Anti-HA immunoprecipitation of doxycycline-induced HA-tagged CDC25A from human HEK293 cells

CDC25A is a dual-specificity phosphatase that drives the cell cycle by removing inhibitory phosphates (Thr14/Tyr15) from cyclin-dependent kinases. These HEK293 cells carry an HA-tagged human CDC25A under a tetracycline-responsive promoter, and doxycycline switches its expression on. Proteins pulled down with an anti-HA antibody from induced cells were compared with the same anti-HA pull-down from uninduced cells, which controls for proteins that stick to the beads and antibody.

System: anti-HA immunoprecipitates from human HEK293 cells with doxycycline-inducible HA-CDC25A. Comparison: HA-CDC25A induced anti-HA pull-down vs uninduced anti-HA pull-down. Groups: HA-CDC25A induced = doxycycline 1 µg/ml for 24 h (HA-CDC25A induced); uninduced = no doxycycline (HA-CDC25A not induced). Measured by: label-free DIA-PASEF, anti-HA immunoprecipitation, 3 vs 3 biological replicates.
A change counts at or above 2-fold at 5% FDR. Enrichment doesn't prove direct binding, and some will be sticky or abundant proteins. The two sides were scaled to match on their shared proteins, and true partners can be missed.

Of 657 proteins tested, 1 was enriched.

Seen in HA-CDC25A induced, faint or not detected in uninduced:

| gene | replicates detected |
| --- | --- |
| CDC25A | 3/3 |

The bait, CDC25A, was detected only in pull-downs from induced cells and was the protein that passed the test as higher. The test is strict, so other proteins that bind CDC25A may exist without passing it.